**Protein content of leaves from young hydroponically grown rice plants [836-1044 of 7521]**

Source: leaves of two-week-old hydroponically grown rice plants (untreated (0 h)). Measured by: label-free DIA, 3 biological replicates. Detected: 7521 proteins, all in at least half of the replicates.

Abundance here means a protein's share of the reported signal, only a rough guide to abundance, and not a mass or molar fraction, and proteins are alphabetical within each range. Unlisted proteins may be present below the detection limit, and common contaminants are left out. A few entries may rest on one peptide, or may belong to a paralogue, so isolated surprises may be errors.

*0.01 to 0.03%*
ADH1 – Alcohol dehydrogenase 1
ADK-A – Adenylate kinase 3
B1377B10.13 – Glutamate decarboxylase
B7E5F1 – Carbonic anhydrase
B9F873 – Histidine triad family protein
B9FRJ7 – Proteasome subunit beta
B9G1W3 – cDNA clone:001-038-D09, full insert sequence
B9G8W3 – Glucan endo-1,3-beta-glucosidase (Ec 3.2.1.39) ((1-3)-beta-glucan endohydrolase) ((1-3)-beta-glucanase) (Beta-1,3-endoglucanase)
BGLU12 – Beta-glucosidase 12
C6F1N7 – CCT-theta
CDSP32 – Thioredoxin-like protein CDSP32, chloroplastic
CML16 – Probable calcium-binding protein CML16
COX2 – Cytochrome c oxidase subunit 2
CPA – N-carbamoylputrescine amidase
CYL1 – Cyclase-like protein 1
CYN – Cyanate hydratase
DPE2 – 4-alpha-glucanotransferase DPE2
F3H-2 – Flavanone 3-dioxygenase 2
GF14D – 14-3-3-like protein GF14-D
GRXC9 – Glutaredoxin-C9
IPP – Soluble inorganic pyrophosphatase
ISPG – 4-hydroxy-3-methylbut-2-en-1-yl diphosphate synthase (ferredoxin), chloroplastic
K4FHN8 – Protein disulfide-isomerase
KOB1 – Probable voltage-gated potassium channel subunit beta
LKHA4 – Leucine aminopeptidase
LOC_Os11g05370 – Ribosomal protein L24, putative
LOC_Os11g13850 – Os11g0242400 protein
OJ1008_D08.1 – GDSL esterase/lipase
OJ1288_D09.22 – Ras-GTPase-activating protein binding protein 1
OJ1340_C08.135 – Xylulose kinase
OJ1562_B11.134 – Os07g0575900 protein
OJ1773_H01.104 – 40S ribosomal protein S11
OJ1790_D02.29-1 – Aspartate kinase, homoserine dehydrogenase
Os01g0100700 – Small ribosomal subunit protein uS7c
Os01g0104400 – Os01g0104400 protein
Os01g0124100 – Os01g0124100 protein
Os01g0130400 – Os01g0130400 protein
Os01g0133400 – Os01g0133400 protein
Os01g0140500 – Os01g0140500 protein
Os01g0191100 – Acidic ribosomal protein P2a-2
Os01g0195500 – Translation machinery-associated protein 22
Os01g0231700 – Acidic ribosomal protein P3a
Os01g0270100 – Cysteine proteinase inhibitor 12
Os01g0327100 – Peroxidase
Os01g0337900 – Dihydrolipoyl dehydrogenase
Os01g0350500 – Os01g0350500 protein
Os01g0367100 – Os01g0367100 protein
Os01g0591000 – Os01g0591000 protein
Os01g0611000 – Os01g0611000 protein
Os01g0615100 – Os01g0615100 protein
Os01g0665400 – Ribokinase
Os01g0673600 – E2 ubiquitin-conjugating enzyme
Os01g0681900 – Glutamate synthase 1 [NADH], chloroplastic
Os01g0693800 – threonine synthase
Os01g0708100 – Glycylpeptide N-tetradecanoyltransferase
Os01g0763300 – Os01g0763300 protein
Os01g0821800 – Methionyl-tRNA synthetase-like protein
Os01g0866700 – Os01g0866700 protein
Os01g0896500 – Os01g0896500 protein
Os01g0916400 – Os01g0916400 protein
Os02g0105400 – L-lactate dehydrogenase
Os02g0162000 – Os02g0162000 protein
Os02g0200300 – Os02g0200300 protein
Os02g0259600 – 50S ribosomal protein L21, chloroplastic
Os02g0562700 – Gamma hydroxybutyrate dehydrogenase
Os02g0612000 – GrpE protein homolog
Os02g0653800 – GTP-binding protein YPTM2
Os02g0697300 – Os02g0697300 protein
Os02g0720900 – Os02g0720900 protein
Os02g0753800 – Annexin
Os03g0109600 – Nascent polypeptide-associated complex subunit beta
Os03g0114800 – Molybdate-anion transporter
Os03g0313000 – Os03g0313000 protein
Os03g0337600 – Uroporphyrinogen decarboxylase 2, chloroplastic
Os03g0341100 – Os03g0341100 protein
Os03g0355600 – Beta-adaptin-like protein
Os03g0576700 – 60S ribosomal protein L13
Os03g0586800 – Lysine--tRNA ligase
Os03g0617900 – Probable N-acetyl-gamma-glutamyl-phosphate reductase, chloroplastic
Os03g0744600 – Os03g0744600 protein
Os03g0749500 – beta-glucosidase
Os03g0806900 – Cytochrome b-c1 complex subunit 7
Os03g0807700 – Os03g0807700 protein
Os03g0827700 – DEAD-box ATP-dependent RNA helicase 3, chloroplastic
Os03g0851300 – Os03g0851300 protein
Os03g0857400 – Os03g0857400 protein
Os04g0105700 – OSJNBb0004G23.6 protein
Os04g0117800 – Os04g0117800 protein
Os04g0167800 – OSJNBb0089K06.1 protein
Os04g0227500 – OSJNBb0015G09.12 protein
Os04g0490800 – OSJNBa0076N16.12 protein
Os04g0497000 – OSJNBa0067K08.13 protein
Os04g0550500 – OSJNBb0034G17.8 protein
Os04g0558400 – palmitoyl-CoA hydrolase
Os04g0643100 – OSJNBa0033G05.3 protein
Os04g0665800 – OSJNBa0087O24.10 protein
Os04g0670200 – Oryzain beta chain
Os04g0679100 – Clathrin light chain 1
Os04g0687100 – inorganic diphosphatase
Os05g0108800 – Cytochrome b5
Os05g0164100 – Os05g0164100 protein
Os05g0171200 – Os05g0171200 protein
Os05g0181000 – Os05g0181000 protein
Os05g0204900 – Serine/threonine-protein phosphatase 5
Os05g0295800 – Lactoylglutathione lyase
Os05g0368300 – 40S ribosomal protein S4
Os05g0415700 – Beta-hexosaminidase
Os05g0438800 – Actin 1
Os05g0455700 – uracil phosphoribosyltransferase
Os05g0459900 – 60S ribosomal protein L36
Os05g0461300 – GTP-binding protein
Os05g0477900 – Non-specific lipid-transfer protein
Os05g0556100 – Os05g0556100 protein
Os05g0565000 – 60S ribosomal protein L18a
Os05g0574400 – Malate dehydrogenase
Os06g0152100 – Profilin LP04
Os06g0185900 – Glutathione peroxidase
Os06g0246000 – G-box binding protein-like
Os06g0308000 – peptidylprolyl isomerase
Os06g0531200 – 4-methyl-5(B-hydroxyethyl)-thiazol monophosphate biosynthesis enzyme
Os06g0643900 – Purple acid phosphatase
Os06g0683200 – Large ribosomal subunit protein uL24c
Os07g0181000 – Pyruvate kinase
Os07g0201100 – Coatomer subunit gamma-2
Os07g0205000 – Os07g0205000 protein
Os07g0469100 – Os07g0469100 protein
Os07g0539100 – Beta-1,3-glucanase
Os07g0543200 – Beta-amylase
Os07g0573800 – Os07g0573800 protein
Os07g0593400 – Os07g0593400 protein
Os07g0694000 – Phosphoinositide phospholipase C
Os08g0113000 – Peroxidase
Os08g0120500 – MA3 domain-containing protein
Os08g0475400 – Os08g0475400 protein
Os08g0484500 – Phospho-2-dehydro-3-deoxyheptonate aldolase
Os08g0530400 – Moco containing protein(OsMCP)
Os08g0541400 – peptidylprolyl isomerase
Os09g0373000 – Mitochondrial pyruvate carrier
Os09g0394900 – Annexin
Os09g0539100 – 3-dehydroquinate synthase
Os11g0106400 – E1 ubiquitin-activating enzyme
Os11g0183900 – Os11g0183900 protein
Os11g0186200 – Aldehyde dehydrogenase
Os11g0546000 – Os11g0546000 protein
Os11g0592200 – Os11g0592200 protein
Os11g0671000 – Os11g0671000 protein
Os12g0125400 – Homoserine dehydrogenase
Os12g0169700 – Os12g0169700 protein
Os12g0608600 – Sulfurtransferase
Os12g0615400 – 2-methyl-6-phytyl-1,4-hydroquinone methyltransferase 2, chloroplastic
Os12g0630500 – Os12g0630500 protein
OSJNBa0032G11.5 – Late embryogenesis abundant protein
OSJNBa0091J19.1 – Inosine-5'-monophosphate dehydrogenase
OsJ_01305 – magnesium-protoporphyrin IX monomethyl ester (oxidative) cyclase
OsJ_02079 – Dienelactone hydrolase domain-containing protein
OsJ_03983 – 40S ribosomal protein S23
OsJ_04198 – Fructose-1,6-bisphosphatase, cytosolic
OsJ_04480 – VWFA domain-containing protein
OsJ_04870 – Actin
OsJ_07762 – MSP domain-containing protein
OsJ_07974 – Uncharacterized protein
OsJ_09474 – Photosynthetic NDH subunit of subcomplex B 2, chloroplastic
OsJ_10376 – Calcium ATPase
OsJ_10497 – Malonyl-CoA:ACP transacylase (MAT) domain-containing protein
OsJ_13042 – Small ribosomal subunit protein uS5
OsJ_17999 – Peptidase C1A papain C-terminal domain-containing protein
OsJ_21157 – Selenoprotein O
OsJ_22145 – isoleucine--tRNA ligase
OsJ_22525 – 26S proteasome non-ATPase regulatory subunit 2 homolog
OsJ_23425 – Uncharacterized protein
OsJ_24930 – Eukaryotic peptide chain release factor subunit 1
OsJ_26003 – NADH:ubiquinone reductase (non-electrogenic)
OsJ_26502 – W2 domain-containing protein
OsJ_26793 – threonine--tRNA ligase
OsJ_26838 – Eukaryotic translation initiation factor 3 subunit I
OsJ_26917 – Eukaryotic translation initiation factor 3 subunit D
OsJ_28542 – Acetyl-CoA C-acyltransferase
OsJ_29131 – OCRE domain-containing protein
OsJ_31677 – Cell division cycle protein 48 homolog
OsJ_34931 – E1 ubiquitin-activating enzyme
OsJ_35098 – non-reducing end alpha-L-arabinofuranosidase
OsJ_35359 – 4-coumarate--CoA ligase
OsJ_35474 – PsbP C-terminal domain-containing protein
OsJ_36252 – NB-ARC domain-containing protein
OsJ_37027 – carotenoid 9,10-dioxygenase
P0026H03.35-1 – 26S proteasome regulatory particle triple-A ATPase subunit4
P0046H10.37-1 – Calcium binding protein
P0451H06.101 – Polyadenylate-binding protein
P0496D04.12-2 – SHOOT1 protein
P0501G08.38-1 – WD-40 repeat protein-like
P0502H06.44-1 – 3-hydroxyisobutyryl-CoA hydrolase
P0644B06.3-1 – Calmodulin-binding protein-like
PFP-BETA – Pyrophosphate--fructose 6-phosphate 1-phosphotransferase subunit beta
PL10B – DEAD-box ATP-dependent RNA helicase 52B
PLD2 – Phospholipase D alpha 2
PMM – Phosphomannomutase
PORA – Protochlorophyllide reductase A, chloroplastic
PRXIIF – Peroxiredoxin-2F, mitochondrial
RAN3 – GTP-binding nuclear protein Ran-3
RCS1 – Cysteine synthase
ROMT-17 – Tricin synthase 2
RPS20 – Small ribosomal subunit protein uS10
SALT – Salt stress-induced protein
TBP2 – 26S proteasome regulatory subunit 4 homolog
THF1 – Protein THYLAKOID FORMATION1, chloroplastic
TIF3K1 – Eukaryotic translation initiation factor 3 subunit K
TOC75 – Protein TOC75, chloroplastic
XTH8 – Xyloglucan endotransglycosylase/hydrolase protein 8
YCHF1 – Obg-like ATPase 1